**Os07g0133700, peptidylprolyl isomerase, Oryza sativa**

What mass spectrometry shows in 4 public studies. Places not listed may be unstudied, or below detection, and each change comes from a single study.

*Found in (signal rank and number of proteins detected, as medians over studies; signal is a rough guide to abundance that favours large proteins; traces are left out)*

- leaf	no. 1900 of 8200 (2 studies, 1200 to 2600)
- shoot (Oryza sativa with Rhizoctonia solani)	no. 1600 of 4300 (1 study)
- shoot	no. 1600 of 4300 (1 study)
- seedling	no. 1800 of 4200 (1 study)